PACSIN3 (Protein kinase C and casein kinase substrate in neurons 3) in Macaca mulatta [G7NDG4]

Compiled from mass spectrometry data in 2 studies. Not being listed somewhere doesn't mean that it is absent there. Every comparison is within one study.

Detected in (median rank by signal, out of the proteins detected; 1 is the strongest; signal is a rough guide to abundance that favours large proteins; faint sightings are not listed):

  adrenal gland — rank 720 of 7100 (1 study)
  liver — rank 930 of 4900 (1 study)
  skeletal muscle — rank 600 of 2000 (1 study)
  heart — rank 890 of 3300 (1 study)
  thyroid gland — rank 1200 of 5000 (1 study)
  facial skin — rank 1100 of 3400 (1 study)
  cecum — rank 1600 of 6500 (1 study)
  uterus — rank 1500 of 4800 (1 study)
  lung — rank 1800 of 6200 (1 study)
  ovary — rank 1600 of 4400 (1 study)
  fallopian tube — rank 1900 of 6400 (1 study)
  femoral artery — rank 1500 of 3500 (1 study)
  ileocecum — rank 1800 of 5300 (1 study)
  stomach — rank 2100 of 6600 (1 study)
  aortic arch — rank 1900 of 4800 (1 study)
  seminal plasma — rank 1100 of 1600 (1 study)
  kidney — rank 2200 of 5900 (1 study)
  carotid artery — rank 1900 of 4500 (1 study)
  femoral vein — rank 1800 of 3300 (1 study)
  skin of back — rank 2300 of 5300 (1 study)
  duodenum — rank 2700 of 5900 (1 study)
  hypothalamus — rank 3200 of 6100 (1 study)
  pancreas — rank 3100 of 5300 (1 study)
  supramarginal gyrus — rank 3400 of 6200 (1 study)
  superior temporal gyrus — rank 3500 of 6000 (1 study)
  frontal pole — rank 3700 of 6000 (1 study)
  hippocampus — rank 3700 of 5800 (1 study)